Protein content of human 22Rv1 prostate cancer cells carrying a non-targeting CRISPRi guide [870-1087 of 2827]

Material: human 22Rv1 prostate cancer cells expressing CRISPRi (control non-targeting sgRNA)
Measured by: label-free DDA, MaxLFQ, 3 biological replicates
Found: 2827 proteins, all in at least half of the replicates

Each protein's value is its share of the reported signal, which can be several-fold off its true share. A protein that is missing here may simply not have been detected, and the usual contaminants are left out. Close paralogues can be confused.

rank	gene	name	abundance (%)
870	CTSD	Cathepsin D	0.019
871	VPS52	Vacuolar protein sorting-associated protein 52 homolog	0.019
872	PSMD13	26S proteasome non-ATPase regulatory subunit 13	0.019
873	SFXN1	Sideroflexin-1	0.019
874	ALCAM	CD166 antigen	0.019
875	ATP5MG	ATP synthase F(0) complex subunit g, mitochondrial	0.019
876	PITPNB	Phosphatidylinositol transfer protein beta isoform	0.019
877	FDFT1	Squalene synthase	0.019
878	DDB1	DNA damage-binding protein 1	0.019
879	CACYBP	Calcyclin-binding protein	0.019
880	TOP1	DNA topoisomerase 1	0.019
881	ECI2	Enoyl-CoA delta isomerase 2	0.018
882	HCFC1	Host cell factor 1	0.018
883	TPR	Nucleoprotein TPR	0.018
884	COPS4	COP9 signalosome complex subunit 4	0.018
885	SNRPGP15	Putative small nuclear ribonucleoprotein G-like protein 15	0.018
886	SRSF11	Serine/arginine-rich splicing factor 11	0.018
887	MTA2	Metastasis-associated protein MTA2	0.018
888	SRM	Spermidine synthase	0.018
889	RARS1	Arginine--tRNA ligase, cytoplasmic	0.018
890	EIF4G2	Eukaryotic translation initiation factor 4 gamma 2	0.018
891	UBQLN1	Ubiquilin-1	0.018
892	MCM5	DNA replication licensing factor MCM5	0.018
893	PAPSS1	Bifunctional 3'-phosphoadenosine 5'-phosphosulfate synthase 1	0.018
894	SNRPD1	Small nuclear ribonucleoprotein Sm D1	0.018
895	TRA2B	Transformer-2 protein homolog beta	0.018
896	CMPK1	UMP-CMP kinase	0.018
897	TXNRD2	Thioredoxin reductase 2, mitochondrial	0.018
898	LMNB2	Lamin-B2	0.018
899	CALU	Calumenin	0.018
900	DAZAP1	DAZ-associated protein 1	0.018
901	MMUT	Methylmalonyl-CoA mutase, mitochondrial	0.018
902	SERPINB1	Leukocyte elastase inhibitor	0.018
903	RPS6KA1	Ribosomal protein S6 kinase alpha-1	0.017
904	PMPCA	Mitochondrial-processing peptidase subunit alpha	0.017
905	USP14	Ubiquitin carboxyl-terminal hydrolase 14	0.017
906	NSUN4	5-cytosine rRNA methyltransferase NSUN4	0.017
907	KPNA4	Importin subunit alpha-3	0.017
908	NUMA1	Nuclear mitotic apparatus protein 1	0.017
909	PPP1CB	Serine/threonine-protein phosphatase PP1-beta catalytic subunit	0.017
910	GDI1	Rab GDP dissociation inhibitor alpha	0.017
911	TOP2B	DNA topoisomerase 2-beta	0.017
912	LYPLA2	Acyl-protein thioesterase 2	0.017
913	CISD2	CDGSH iron-sulfur domain-containing protein 2	0.017
914	NCLN	BOS complex subunit NCLN	0.017
915	ALDH1A1	Aldehyde dehydrogenase 1A1	0.017
916	SNRPA	U1 small nuclear ribonucleoprotein A	0.017
917	CTBP1	C-terminal-binding protein 1	0.017
918	PPP2R2A	Serine/threonine-protein phosphatase 2A 55 kDa regulatory subunit B alpha isoform	0.017
919	LYRM7	Complex III assembly factor LYRM7	0.017
920	DTYMK	Thymidylate kinase	0.017
921	DYNC1LI1	Cytoplasmic dynein 1 light intermediate chain 1	0.017
922	GGCT	Gamma-glutamylcyclotransferase	0.017
923	ATAD2	ATPase family AAA domain-containing protein 2	0.017
924	ATP6V1E1	V-type proton ATPase subunit E 1	0.017
925	DHX30	ATP-dependent RNA helicase DHX30	0.017
926	LBR	Delta(14)-sterol reductase LBR	0.017
927	AP1M2	AP-1 complex subunit mu-2	0.017
928	FKBP2	Peptidyl-prolyl cis-trans isomerase FKBP2	0.017
929	H2AX	Histone H2AX	0.017
930	TOMM70	Mitochondrial import receptor subunit TOM70	0.017
931	NAT10	RNA cytidine acetyltransferase	0.017
932	ARF1	ADP-ribosylation factor 1	0.017
933	FIS1	Mitochondrial fission 1 protein	0.017
934	FUBP3	Far upstream element-binding protein 3	0.017
935	FOLH1	Glutamate carboxypeptidase 2	0.017
936	ASB9	Ankyrin repeat and SOCS box protein 9	0.017
937	RAB13	Ras-related protein Rab-13	0.017
938	RAB14	Ras-related protein Rab-14	0.017
939	CCDC124	Coiled-coil domain-containing protein 124	0.017
940	CBX1	Chromobox protein homolog 1	0.017
941	SMC3	Structural maintenance of chromosomes protein 3	0.016
942	ACIN1	Apoptotic chromatin condensation inducer in the nucleus	0.016
943	PGAM5	Serine/threonine-protein phosphatase PGAM5, mitochondrial	0.016
944	PAFAH1B2	Platelet-activating factor acetylhydrolase IB subunit alpha2	0.016
945	ISG15	Ubiquitin-like protein ISG15	0.016
946	SLC7A5	Large neutral amino acids transporter small subunit 1	0.016
947	LARP1	La-related protein 1	0.016
948	HDLBP	Vigilin	0.016
949	LSM7	U6 snRNA-associated Sm-like protein LSm7	0.016
950	SPR	Sepiapterin reductase	0.016
951	HINT2	Adenosine 5'-monophosphoramidase HINT2	0.016
952	EIF5B	Eukaryotic translation initiation factor 5B	0.016
953	TSFM	Elongation factor Ts, mitochondrial	0.016
954	TIA1	Cytotoxic granule associated RNA binding protein TIA1	0.016
955	SF3A3	Splicing factor 3A subunit 3	0.016
956	HDAC1	Histone deacetylase 1	0.016
957	CSRP1	Cysteine and glycine-rich protein 1	0.016
958	EIF3E	Eukaryotic translation initiation factor 3 subunit E	0.016
959	MYH14	Myosin-14	0.016
960	BZW1	eIF5-mimic protein 2	0.016
961	NUDT19	Acyl-coenzyme A diphosphatase NUDT19	0.016
962	NPM3	Nucleoplasmin-3	0.016
963	ME2	NAD-dependent malic enzyme, mitochondrial	0.016
964	DLST	Dihydrolipoyllysine-residue succinyltransferase component of 2-oxoglutarate dehydrogenase complex, mitochondrial	0.016
965	PGAM2	Phosphoglycerate mutase 2	0.016
966	ATP2A2	Sarcoplasmic/endoplasmic reticulum calcium ATPase 2	0.016
967	OXSR1	Serine/threonine-protein kinase OSR1	0.016
968	LAMP1	Lysosome-associated membrane glycoprotein 1	0.016
969	PBLD	Phenazine biosynthesis-like domain-containing protein	0.016
970	NQO2	Ribosyldihydronicotinamide dehydrogenase [quinone]	0.016
971	DENR	Density-regulated protein	0.016
972	PSMA3	Proteasome subunit alpha type-3	0.016
973	DNAJB11	DnaJ homolog subfamily B member 11	0.016
974	DKC1	H/ACA ribonucleoprotein complex subunit DKC1	0.016
975	PLIN3	Perilipin-3	0.016
976	DNAJA2	DnaJ homolog subfamily A member 2	0.015
977	PPP1CA	Serine/threonine-protein phosphatase PP1-alpha catalytic subunit	0.015
978	HAT1	Histone acetyltransferase type B catalytic subunit	0.015
979	H1-2	Histone H1.2	0.015
980	TMX1	Thioredoxin-related transmembrane protein 1	0.015
981	S100P	Protein S100-P	0.015
982	CCAR1	Cell division cycle and apoptosis regulator protein 1	0.015
983	COPS2	COP9 signalosome complex subunit 2	0.015
984	EIF1	Eukaryotic translation initiation factor 1	0.015
985	SRP14	Signal recognition particle 14 kDa protein	0.015
986	FAH	Fumarylacetoacetase	0.015
987	PITPNA	Phosphatidylinositol transfer protein alpha isoform	0.015
988	PITHD1	PITH domain-containing protein 1	0.015
989	USO1	General vesicular transport factor p115	0.015
990	ENSA	Alpha-endosulfine	0.015
991	FAM120A	Constitutive coactivator of PPAR-gamma-like protein 1	0.015
992	ITGB1	Integrin beta-1	0.015
993	TRMT112	Multifunctional methyltransferase subunit TRM112-like protein	0.015
994	STUB1	E3 ubiquitin-protein ligase CHIP	0.015
995	ARL3	ADP-ribosylation factor-like protein 3	0.015
996	RFC2	Replication factor C subunit 2	0.015
997	SNRPC	U1 small nuclear ribonucleoprotein C	0.015
998	SLC25A11	Mitochondrial 2-oxoglutarate/malate carrier protein	0.015
999	BCKDHA	2-oxoisovalerate dehydrogenase subunit alpha, mitochondrial	0.015
1000	SEC24C	Protein transport protein Sec24C	0.015
1001	NUP133	Nuclear pore complex protein Nup133	0.015
1002	DECR2	Peroxisomal 2,4-dienoyl-CoA reductase [(3E)-enoyl-CoA-producing]	0.015
1003	ANXA4	Annexin A4	0.015
1004	PTPA	Serine/threonine-protein phosphatase 2A activator	0.015
1005	PKP3	Plakophilin-3	0.015
1006	ABHD10	Palmitoyl-protein thioesterase ABHD10, mitochondrial	0.015
1007	RANBP2	E3 SUMO-protein ligase RanBP2	0.015
1008	PPP1CC	Serine/threonine-protein phosphatase PP1-gamma catalytic subunit	0.015
1009	RCC1	Regulator of chromosome condensation	0.015
1010	STX12	Syntaxin-12	0.015
1011	PNPO	Pyridoxine-5'-phosphate oxidase	0.015
1012	UBA5	Ubiquitin-like modifier-activating enzyme 5	0.015
1013	RIF1	Telomere-associated protein RIF1	0.015
1014	PPM1G	Protein phosphatase 1G	0.015
1015	BZW2	eIF5-mimic protein 1	0.015
1016	PSMD5	26S proteasome non-ATPase regulatory subunit 5	0.015
1017	ALDH7A1	Alpha-aminoadipic semialdehyde dehydrogenase	0.015
1018	LAP3	Cytosol aminopeptidase	0.015
1019	PSMB6	Proteasome subunit beta type-6	0.015
1020	FIP1L1	Pre-mRNA 3'-end-processing factor FIP1	0.015
1021	EIF2S1	Eukaryotic translation initiation factor 2 subunit 1	0.015
1022	RPL35	Large ribosomal subunit protein uL29	0.015
1023	CRYZ	Quinone oxidoreductase	0.015
1024	NDUFA8	NADH dehydrogenase [ubiquinone] 1 alpha subcomplex subunit 8	0.015
1025	CNBP	CCHC-type zinc finger nucleic acid binding protein	0.015
1026	PIN1	Peptidyl-prolyl cis-trans isomerase NIMA-interacting 1	0.015
1027	CAD	Multifunctional protein CAD	0.015
1028	HSPH1	Heat shock protein 105 kDa	0.014
1029	PRPSAP2	Phosphoribosyl pyrophosphate synthase-associated protein 2	0.014
1030	PSMF1	Proteasome inhibitor PI31 subunit	0.014
1031	RBM14	RNA-binding protein 14	0.014
1032	ESYT2	Extended synaptotagmin-2	0.014
1033	PDHA1	Pyruvate dehydrogenase E1 component subunit alpha, somatic form, mitochondrial	0.014
1034	LIMA1	LIM domain and actin-binding protein 1	0.014
1035	CLUH	Clustered mitochondria protein homolog	0.014
1036	KYAT3	Kynurenine--oxoglutarate transaminase 3	0.014
1037	CORO1C	Coronin-1C	0.014
1038	EDF1	Endothelial differentiation-related factor 1	0.014
1039	TIAL1	Nucleolysin TIAR	0.014
1040	SMC1A	Structural maintenance of chromosomes protein 1A	0.014
1041	EIF3J	Eukaryotic translation initiation factor 3 subunit J	0.014
1042	NDUFS3	NADH dehydrogenase [ubiquinone] iron-sulfur protein 3, mitochondrial	0.014
1043	EPHX1	Epoxide hydrolase 1	0.014
1044	MRPL19	Large ribosomal subunit protein bL19m	0.014
1045	OLA1	Obg-like ATPase 1	0.014
1046	NDUFV1	NADH dehydrogenase [ubiquinone] flavoprotein 1, mitochondrial	0.014
1047	CD9	CD9 antigen	0.014
1048	ATAD3A	ATPase family AAA domain-containing protein 3A	0.014
1049	SKIC2	Superkiller complex protein 2	0.014
1050	PNPLA6	Patatin-like phospholipase domain-containing protein 6	0.014
1051	ANXA6	Annexin A6	0.014
1052	ACOT1	Acyl-coenzyme A thioesterase 1	0.014
1053	MAP2K1	Dual specificity mitogen-activated protein kinase kinase 1	0.014
1054	UCHL3	Ubiquitin carboxyl-terminal hydrolase isozyme L3	0.014
1055	PUS1	Pseudouridylate synthase 1 homolog	0.014
1056	PIP4K2C	Phosphatidylinositol 5-phosphate 4-kinase type-2 gamma	0.014
1057	CMC2	COX assembly mitochondrial protein 2 homolog	0.014
1058	PDS5A	Sister chromatid cohesion protein PDS5 homolog A	0.014
1059	COX20	Cytochrome c oxidase assembly protein COX20, mitochondrial	0.014
1060	PSMB4	Proteasome subunit beta type-4	0.014
1061	GTF2F2	General transcription factor IIF subunit 2	0.014
1062	AIMP2	Aminoacyl tRNA synthase complex-interacting multifunctional protein 2	0.014
1063	FXR1	RNA-binding protein FXR1	0.014
1064	CHMP2A	Charged multivesicular body protein 2a	0.014
1065	DDX46	Probable ATP-dependent RNA helicase DDX46	0.014
1066	XRN2	5'-3' exoribonuclease 2	0.014
1067	ZC3H15	Zinc finger CCCH domain-containing protein 15	0.014
1068	BLVRA	Biliverdin reductase A	0.014
1069	TTLL12	Tubulin--tyrosine ligase-like protein 12	0.014
1070	UBE2R2	Ubiquitin-conjugating enzyme E2 R2	0.014
1071	CRKL	Crk-like protein	0.013
1072	MAGOH	Protein mago nashi homolog	0.013
1073	COASY	Bifunctional coenzyme A synthase	0.013
1074	DDX39A	ATP-dependent RNA helicase DDX39A	0.013
1075	PTGR1	Prostaglandin reductase 1	0.013
1076	NAA15	N-alpha-acetyltransferase 15, NatA auxiliary subunit	0.013
1077	OGDH	2-oxoglutarate dehydrogenase complex component E1	0.013
1078	CARHSP1	Calcium-regulated heat-stable protein 1	0.013
1079	RDH11	Retinol dehydrogenase 11	0.013
1080	MRPL17	Large ribosomal subunit protein bL17m	0.013
1081	ACTL6A	Actin-like protein 6A	0.013
1082	RRP12	RRP12-like protein	0.013
1083	MAT2B	Methionine adenosyltransferase 2 subunit beta	0.013
1084	NUP88	Nuclear pore complex protein Nup88	0.013
1085	PSMD10	26S proteasome non-ATPase regulatory subunit 10	0.013
1086	CLINT1	Clathrin interactor 1	0.013
1087	NBEAL2	Neurobeachin-like protein 2	0.013